Title: Neurospora crassa Ubiquitin-like 1-activating enzyme E1A (NCU09006) [U9W3H6]

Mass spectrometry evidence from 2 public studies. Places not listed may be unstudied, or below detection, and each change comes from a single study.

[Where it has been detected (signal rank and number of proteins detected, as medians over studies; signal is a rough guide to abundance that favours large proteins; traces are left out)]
• mycelium — rank 2300 of 3600 (1 study)
• cultured cells — rank 2400 of 3600 (1 study)
• conidia — rank 2400 of 3600 (1 study)